SUSD2 (Sushi domain containing 2), Sus scrofa

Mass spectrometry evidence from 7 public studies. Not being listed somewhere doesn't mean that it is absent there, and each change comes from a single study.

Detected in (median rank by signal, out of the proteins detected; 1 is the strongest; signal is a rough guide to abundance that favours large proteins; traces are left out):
• lung: no. 400 of 920 (1 study)
• lung: no. 1200 of 4200 (2 studies, 1000 to 1400)
• lung lower lobe: no. 1100 of 3200 (1 study)
• lung upper lobe: no. 1100 of 2900 (1 study)
• artery: no. 1100 of 2100 (1 study)
• heart: no. 1500 of 2400 (1 study)
• pancreas: no. 2900 of 6900 (1 study)